Ubxn4 UBX domain-containing protein 4, Rattus norvegicus

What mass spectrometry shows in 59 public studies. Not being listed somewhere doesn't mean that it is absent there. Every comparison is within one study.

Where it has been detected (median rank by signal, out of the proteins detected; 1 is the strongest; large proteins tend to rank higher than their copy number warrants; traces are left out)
spermatids	rank 610 of 4200 (1 study)
spermatocytes	rank 760 of 4300 (1 study)
PC12 cells	rank 710 of 3600 (1 study)
cultured neuronal cells	rank 950 of 6300 (1 study)
INS-1 832/13 cells	rank 760 of 3200 (1 study)
INS-1 cells	rank 1000 of 5000 (1 study)
Sertoli cells	rank 960 of 4400 (1 study)
R28 cells	rank 1100 of 4200 (1 study)
INS-1E cells	rank 1500 of 6300 (2 studies)
NR8383 cells	rank 1600 of 6000 (1 study)
testis	rank 1300 of 4200 (2 studies, 1000 to 1600)
cardiomyocytes	rank 1500 of 4000 (3 studies, 1400 to 1700)
kidney tubules	rank 1900 of 5900 (1 study)
heart ventricle	rank 1200 of 2100 (1 study)
lateral septum	rank 1600 of 3800 (1 study)
oligodendrocyte precursor cells	rank 1500 of 3400 (1 study)
neurointermediate lobe of pituitary	rank 2300 of 7400 (2 studies, 1700 to 2900)
cardiac fibroblasts	rank 1500 of 2800 (1 study)
RCS cells	rank 1700 of 3400 (1 study)
heart left ventricle	rank 1700 of 3300 (2 studies, 1500 to 1900)
ovary	rank 1500 of 2400 (1 study)
liver	rank 1800 of 3500 (9 studies, middle half 1400 to 2100)
cortical neurons	rank 2100 of 4700 (1 study)
heart	rank 2500 of 6400 (3 studies, 2000 to 2800)
primary hepatocytes	rank 1500 of 2200 (1 study)
bone marrow mesenchymal stromal cells	rank 2800 of 7300 (1 study)
kidney	rank 2800 of 7300 (3 studies, 2700 to 3400)
cardiomyocyte-neuron co-culture	rank 1600 of 2500 (1 study)
astrocytes	rank 2000 of 3700 (1 study)
nucleus accumbens	rank 2600 of 5900 (2 studies, 2200 to 3000)
left atrium	rank 2600 of 5600 (1 study)
atrial cardiomyocytes	rank 2300 of 4400 (1 study)
hippocampus	rank 2600 of 5600 (5 studies, 1700 to 3800)
left ventricle	rank 2600 of 5400 (1 study)
right ventricle	rank 2700 of 5300 (1 study)
right atrium	rank 2800 of 5700 (1 study)
lung	rank 3400 of 7600 (2 studies, 2700 to 4100)
submandibular gland	rank 2700 of 4700 (1 study)
skeletal muscle	rank 2300 of 3400 (1 study)
spinal cord	rank 3200 of 6200 (3 studies, 1800 to 3300)
brain	rank 3100 of 5700 (2 studies, 2200 to 4000)
medial prefrontal cortex	rank 2900 of 4500 (1 study)
glomerulus	rank 3400 of 6200 (1 study)
frontal cortex	rank 3700 of 6700 (1 study)
primitive heart tube	rank 4300 of 7100 (1 study)

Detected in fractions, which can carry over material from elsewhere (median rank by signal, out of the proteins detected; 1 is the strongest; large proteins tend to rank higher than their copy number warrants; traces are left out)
INS-1E cells, membranes	rank 590 of 9300 (1 study)
L6 myoblasts, membranes	rank 710 of 6200 (1 study)
liver, microsomes	rank 740 of 5400 (1 study)
INS-1E cells, nucleus	rank 2700 of 9300 (1 study)

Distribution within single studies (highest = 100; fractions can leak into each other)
testis 100, skeletal muscle 49, kidney 45, lung 43
fractions of INS-1E cells: membranes 100, whole 33, nucleus 14, cytoplasm 4

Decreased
membrane-enriched fraction of rat L6 myoblast cell line differentiated into myotubes; 3 days of differentiation vs undifferentiated myoblasts: 1.4-fold (n=3)
membrane-enriched fraction of rat L6 myoblast cell line differentiated into myotubes; 7-day myotubes vs undifferentiated myoblasts: 1.7-fold (n=3)

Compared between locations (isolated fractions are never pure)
Rattus norvegicus brain; synaptic vesicle fraction vs synaptosome fraction: 2.2-fold higher (n=3)
Rattus norvegicus INS-1E cells; cytoplasm vs total lysate: 11-fold lower (n=3)
Rattus norvegicus INS-1E cells; membrane fraction vs total lysate: 2.5-fold higher (n=3)
Rattus norvegicus INS-1E cells; nucleus vs total lysate: 2.5-fold lower (n=3)
Rattus norvegicus; testis vs kidney: 2.2-fold higher (n=4)